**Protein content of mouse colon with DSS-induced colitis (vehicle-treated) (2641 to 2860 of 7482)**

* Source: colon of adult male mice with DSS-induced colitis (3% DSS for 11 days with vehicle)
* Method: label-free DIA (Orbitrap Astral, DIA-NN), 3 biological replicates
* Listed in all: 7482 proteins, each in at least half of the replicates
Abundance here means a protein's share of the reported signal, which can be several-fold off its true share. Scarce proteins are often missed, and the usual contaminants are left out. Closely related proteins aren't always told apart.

gene,accession,name,abundance (ppm)
Fam114a1,Q9D281,Protein Noxp20,39
Fah,P35505,Fumarylacetoacetase,39
Ap3m1,Q9JKC8,AP-3 complex subunit mu-1,39
Zdhhc13,Q9CWU2,Palmitoyltransferase ZDHHC13,39
Golga5,Q9QYE6,Golgin subfamily A member 5,39
Ppp6c,Q9CQR6,Serine/threonine-protein phosphatase 6 catalytic subunit,39
Naa50,Q6PGB6,N-alpha-acetyltransferase 50,39
Cers2,Q924Z4,Ceramide synthase 2,39
Fam136a,Q9CR98,Protein FAM136A,39
Magi1,Q6RHR9,"Membrane-associated guanylate kinase, WW and PDZ domain-containing protein 1",39
Fuca1,Q99LJ1,Tissue alpha-L-fucosidase,39
Skic8,Q9ERF3,Superkiller complex protein 8,39
Dhx58,Q99J87,ATP-dependent RNA helicase DHX58,39
Gap43,P06837,Neuromodulin,39
Akap9,E9QQ10,A kinase (PRKA) anchor protein (yotiao) 9,39
Gatd1,Q8BFQ8,Glutamine amidotransferase-like class 1 domain-containing protein 1,39
Bclaf1,Q8K019,Bcl-2-associated transcription factor 1,39
Dctn6,Q9WUB4,Dynactin subunit 6,39
Rock1,P70335,Rho-associated protein kinase 1,39
Adipoq,Q60994,Adiponectin,39
Chmp1b1,Q99LU0,Charged multivesicular body protein 1B1,39
Armc10,Q9D0L7,Armadillo repeat-containing protein 10,39
Dcaf7,P61963,DDB1- and CUL4-associated factor 7,39
Slk,O54988,STE20-like serine/threonine-protein kinase,39
Ptgr2,Q8VDQ1,Prostaglandin reductase 2,39
Nop16,Q9CPT5,Nucleolar protein 16,39
Sra1,Q80VJ2,Steroid receptor RNA activator 1,39
Mien1,Q9CQ86,Migration and invasion enhancer 1,39
Prmt3,Q922H1,Protein arginine N-methyltransferase 3,39
Faf2,Q3TDN2,FAS-associated factor 2,39
Cap2,Q9CYT6,Adenylyl cyclase-associated protein 2,39
Mprip,Q5SWZ5,Myosin phosphatase Rho interacting protein,39
Parp1,Q921K2,Poly [ADP-ribose] polymerase,38
Paxbp1,P58501,PAX3- and PAX7-binding protein 1,38
Cyp51a1,Q8K0C4,Lanosterol 14-alpha demethylase,38
Sf3a2,G3UVU2,"Splicing factor 3a, subunit 2",38
Gm2a,Q60648,Ganglioside GM2 activator,38
Nrp1,P97333,Neuropilin-1,38
Vtn,P29788,Vitronectin,38
Ubac1,Q8VDI7,Ubiquitin-associated domain-containing protein 1,38
Rcor3,A0A0A6YWP7,REST corepressor 3,38
Galnt3,P70419,Polypeptide N-acetylgalactosaminyltransferase 3,38
P2rx4,D3Z5U5,P2X purinoceptor,38
Cybb,Q61093,NADPH oxidase 2,38
Tead3,P70210,Transcriptional enhancer factor TEF-5,38
Cd151,O35566,CD151 antigen,38
Tsg101,Q61187,Tumor susceptibility gene 101 protein,38
Smg1,Q8BKX6,Serine/threonine-protein kinase SMG1,38
Ubap2l,Q80X50,Ubiquitin-associated protein 2-like,38
Cpsf7,Q8BTV2,Cleavage and polyadenylation specificity factor subunit 7,38
Enpp1,P06802,Ectonucleotide pyrophosphatase/phosphodiesterase family member 1,38
Mycbp2,Q7TPH6,E3 ubiquitin-protein ligase MYCBP2,38
Cxadr,P97792,Coxsackievirus and adenovirus receptor homolog,38
Coq4,Q8BGB8,"Ubiquinone biosynthesis protein COQ4 homolog, mitochondrial",38
Hcfc1,Q61191,Host cell factor 1,38
Pdcl3,Q8BVF2,Phosducin-like protein 3,38
Ripor1,Q68FE6,Rho family-interacting cell polarization regulator 1,38
Bin1,O08539,Myc box-dependent-interacting protein 1,38
Adam10,O35598,Disintegrin and metalloproteinase domain-containing protein 10,38
Ddt,O35215,D-dopachrome decarboxylase,38
Cd34,Q64314,Hematopoietic progenitor cell antigen CD34,38
Hspa13,Q8BM72,Heat shock 70 kDa protein 13,38
Tsc22d4,Q9EQN3,TSC22 domain family protein 4,38
Timm9,Q9WV98,Mitochondrial import inner membrane translocase subunit Tim9,38
Map2k4,P47809,Dual specificity mitogen-activated protein kinase kinase 4,38
Msmo1,Q9CRA4,Methylsterol monooxygenase 1,38
Hsd17b8,P50171,(3R)-3-hydroxyacyl-CoA dehydrogenase,38
Hspb8,Q9JK92,Heat shock protein beta-8,38
Golga2,Q921M4,Golgin subfamily A member 2,38
Pafah2,Q8VDG7,"Platelet-activating factor acetylhydrolase 2, cytoplasmic",38
Atg3,Q9CPX6,Ubiquitin-like-conjugating enzyme ATG3,38
Trim25,Q61510,E3 ubiquitin/ISG15 ligase TRIM25,38
Xpo5,Q924C1,Exportin-5,38
Syap1,Q9D5V6,Synapse-associated protein 1,38
Cul2,Q9D4H8,Cullin-2,38
Arfgap2,Q99K28,ADP-ribosylation factor GTPase-activating protein 2,38
Abhd12,Q99LR1,Lysophosphatidylserine lipase ABHD12,38
Mpi,Q924M7,Mannose-6-phosphate isomerase,37
Hnrnpul1,Q8VDM6,Heterogeneous nuclear ribonucleoprotein U-like protein 1,37
Cenpv,Q9CXS4,Centromere protein V,37
Rbm47,Q91WT8,RNA-binding protein 47,37
Dido1,Q8C9B9,Death-inducer obliterator 1,37
Dbn1,Q9QXS6,Drebrin,37
Ppwd1,Q8CEC6,Peptidylprolyl isomerase domain and WD repeat-containing protein 1,37
Mier1,Q5UAK0,Mesoderm induction early response protein 1,37
Ccdc25,Q78PG9,Coiled-coil domain-containing protein 25,37
Mrpl49,Q9CQ40,Large ribosomal subunit protein mL49,37
Apob,E9Q414,Apolipoprotein B-100,37
Aaas,P58742,Aladin,37
Cert1,Q9EQG9,Ceramide transfer protein,37
Rere,Q80TZ9,Arginine-glutamic acid dipeptide repeats protein,37
Dhx8,A2A4P0,ATP-dependent RNA helicase DHX8,37
Igkv5-48,P01642,Immunoglobulin kappa variable 5-48,37
Tgfb1i1,Q62219,Transforming growth factor beta-1-induced transcript 1 protein,37
Smarca5,Q91ZW3,SWI/SNF-related matrix-associated actin-dependent regulator of chromatin subfamily A member 5,37
Serpinf1,P97298,Pigment epithelium-derived factor,37
Cspg4,Q8VHY0,Chondroitin sulfate proteoglycan 4,37
Atp6v1c1,Q9Z1G3,V-type proton ATPase subunit C 1,37
Mtx1,A0A6I8MWZ8,Metaxin-1,37
Cnot9,Q9JKY0,CCR4-NOT transcription complex subunit 9,37
Pakap,O54931,PALM2-AKAP2 fusion protein,37
Cdipt,Q8VDP6,CDP-diacylglycerol--inositol 3-phosphatidyltransferase,37
Cul1,Q9WTX6,Cullin-1,37
Edf1,Q9JMG1,Endothelial differentiation-related factor 1,37
Bcas2,Q9D287,Pre-mRNA-splicing factor SPF27,37
Mov10,P23249,Putative helicase MOV-10,37
Afdn,Q9QZQ1,Afadin,37
Neo1,P97798,Neogenin,37
Ccdc88b,Q4QRL3,Coiled-coil domain-containing protein 88B,37
Clybl,Q8R4N0,"Citramalyl-CoA lyase, mitochondrial",37
Pfdn5,Q9WU28,Prefoldin subunit 5,37
Mri1,Q9CQT1,Methylthioribose-1-phosphate isomerase,37
Usp25,P57080,Ubiquitin carboxyl-terminal hydrolase 25,37
Rnps1,Q99M28,RNA-binding protein with serine-rich domain 1,37
Mettl26,Q9DCS2,Methyltransferase-like 26,37
Bin2,D3Z6Q9,Bridging integrator 2,37
Ptpra,Q91V35,Receptor-type tyrosine-protein phosphatase alpha,37
Cox7a1,P56392,"Cytochrome c oxidase subunit 7A1, mitochondrial",37
Hdac2,P70288,Histone deacetylase 2,37
Ahcyl1,Q80SW1,S-adenosylhomocysteine hydrolase-like protein 1,36
Trip4,Q9QXN3,Activating signal cointegrator 1,36
Lamtor3,O88653,Ragulator complex protein LAMTOR3,36
Ppp2r5a,Q6PD03,Serine/threonine-protein phosphatase 2A 56 kDa regulatory subunit alpha isoform,36
Zc3hav1,D3Z5I1,"Zinc finger CCCH type, antiviral 1",36
Dlg1,Q811D0,Disks large homolog 1,36
Cyp2s1,Q9DBX6,Cytochrome P450 2S1,36
Msrb3,A0A0R4J139,Peptide-methionine (R)-S-oxide reductase,36
Cops5,O35864,COP9 signalosome complex subunit 5,36
Ppp3cb,P48453,Serine/threonine-protein phosphatase 2B catalytic subunit beta isoform,36
Ocln,Q61146,Occludin,36
Abcg2,Q7TMS5,Broad substrate specificity ATP-binding cassette transporter ABCG2,36
Casp6,O08738,Caspase-6,36
Znf706,Q9D115,Zinc finger protein 706,36
Mst1r,Q62190,Macrophage-stimulating protein receptor,36
Snrpc,Q62241,U1 small nuclear ribonucleoprotein C,36
Dnajc10,Q9DC23,DnaJ homolog subfamily C member 10,36
Mlkl,Q9D2Y4,Mixed lineage kinase domain-like protein,36
Usp47,A0A1L1SV73,Ubiquitin carboxyl-terminal hydrolase 47,36
Arfgap1,Q9EPJ9,ADP-ribosylation factor GTPase-activating protein 1,36
Tmed3,Q78IS1,Transmembrane emp24 domain-containing protein 3,36
Dbh,Q64237,Dopamine beta-hydroxylase,36
Was,P70315,Actin nucleation-promoting factor WAS,36
Lclat1,Q3UN02,Lysocardiolipin acyltransferase 1,36
Acad11,Q80XL6,Acyl-CoA dehydrogenase family member 11,36
Igkv4-59,A0A0B4J1I5,Immunoglobulin kappa chain variable 4-70,36
Sf3b5,Q923D4,Splicing factor 3B subunit 5,36
Fry,E9Q8I9,Protein furry homolog,36
Ppm1a,P49443,Protein phosphatase 1A,36
Pds5b,Q4VA53,Sister chromatid cohesion protein PDS5 homolog B,36
Eed,Q921E6,Polycomb protein EED,36
Arih1,Q9Z1K5,E3 ubiquitin-protein ligase ARIH1,36
Pigs,Q6PD26,GPI-anchor transamidase component PIGS,36
Dcun1d1,Q9QZ73,DCN1-like protein 1,36
Nat10,Q8K224,RNA cytidine acetyltransferase,35
Srsf11,E9Q6E5,Serine and arginine-rich splicing factor 11,35
Bsdc1,Q80Y55,BSD domain-containing protein 1,35
Iah1,Q9DB29,Isoamyl acetate-hydrolyzing esterase 1 homolog,35
Zc3h15,Q3TIV5,Zinc finger CCCH domain-containing protein 15,35
H2-Eb1,O78196,"Histocompatibility 2, class II antigen E beta",35
Vti1a,O89116,Vesicle transport through interaction with t-SNAREs homolog 1A,35
Ddah2,Q99LD8,Putative hydrolase DDAH2,35
Cd36,Q08857,Platelet glycoprotein 4,35
Ubqln2,Q9QZM0,Ubiquilin-2,35
Mrc1,Q61830,Macrophage mannose receptor 1,35
Fgr,P14234,Tyrosine-protein kinase Fgr,35
Rasa4,Q6PFQ7,Ras GTPase-activating protein 4,35
Sqle,P52019,Squalene monooxygenase,35
C5,P06684,Complement C5,35
Itih5,Q8BJD1,Inter-alpha-trypsin inhibitor heavy chain H5,35
Lztfl1,Q9JHQ5,Leucine zipper transcription factor-like protein 1,35
Fmr1,P35922,Fragile X messenger ribonucleoprotein 1,35
Sdf4,Q61112,45 kDa calcium-binding protein,35
Sigmar1,O55242,Sigma non-opioid intracellular receptor 1,35
Rbpms,Q9WVB0,RNA-binding protein with multiple splicing,35
Ctsg,P28293,Cathepsin G,35
Vps53,Q8CCB4,Vacuolar protein sorting-associated protein 53 homolog,35
Atxn2,O70305,Ataxin-2,35
Parvg,Q9ERD8,Gamma-parvin,35
Clasp1,A0A087WQF1,CLIP associating protein 1,35
Nup133,Q8R0G9,Nuclear pore complex protein Nup133,35
Riox2,Q8CD15,Ribosomal oxygenase 2,35
Fkbp5,Q64378,Peptidyl-prolyl cis-trans isomerase FKBP5,35
Cog6,A0A0R4J0L5,Conserved oligomeric Golgi complex subunit 6,35
Inf2,E9QLA5,"Inverted formin, FH2 and WH2 domain containing",35
Mix23,Q8R3Q6,Protein MIX23,35
Uba7,Q9DBK7,Ubiquitin-like modifier-activating enzyme 7,35
Slc27a4,Q91VE0,Long-chain fatty acid transport protein 4,35
Metap1,Q8BP48,Methionine aminopeptidase 1,35
Pik3cb,Q8BTI9,"Phosphatidylinositol 4,5-bisphosphate 3-kinase catalytic subunit beta isoform",35
Armc8,G3X920,Armadillo repeat-containing protein 8,35
Klc4,Q9DBS5,Kinesin light chain 4,35
Mmp2,P33434,72 kDa type IV collagenase,35
Wdr82,Q8BFQ4,WD repeat-containing protein 82,35
Pdhx,Q8BKZ9,"Pyruvate dehydrogenase protein X component, mitochondrial",35
Iglc2,P01844,Ig lambda-2 chain C region,35
Erc1,F8VPM7,ELKS/RAB6-interacting/CAST family member 1,35
Slc1a5,Q9ESU7,Amino acid transporter,35
Srpra,Q9DBG7,Signal recognition particle receptor subunit alpha,35
Eps15,P42567,Epidermal growth factor receptor substrate 15,35
Csnk1a1,Q8BK63,Casein kinase I isoform alpha,35
Cbs,Q91WT9,Cystathionine beta-synthase,35
Dapk3,O54784,Death-associated protein kinase 3,35
Dclk1,Q9JLM8,Serine/threonine-protein kinase DCLK1,35
App,P12023,Amyloid-beta precursor protein,35
Shank3,Q4ACU6,SH3 and multiple ankyrin repeat domains protein 3,35
Elmo1,Q8BPU7,Engulfment and cell motility protein 1,35
Tigar,Q8BZA9,"Fructose-2,6-bisphosphatase TIGAR",34
Myo5a,D3YZ62,Myosin VA,34
Ehhadh,Q9DBM2,Peroxisomal bifunctional enzyme,34
Pitrm1,Q8K411,"Presequence protease, mitochondrial",34
Abhd16a,Q9Z1Q2,Phosphatidylserine lipase ABHD16A,34
Ighg3,A0A075B5P5,Immunoglobulin heavy constant gamma 3,34
Pkp2,Q9CQ73,Plakophilin-2,34
Mrpl15,Q9CPR5,Large ribosomal subunit protein uL15m,34
Lcmt1,A0A0U1RNF2,Leucine carboxyl methyltransferase 1,34
Arhgef7,Q9ES28,Rho guanine nucleotide exchange factor 7,34
Eml4,Q3UMY5,Echinoderm microtubule-associated protein-like 4,34
Msi2,Q920Q6,RNA-binding protein Musashi homolog 2,34
Relch,Q148V7,RAB11-binding protein RELCH,34
Lama2,Q60675,Laminin subunit alpha-2,34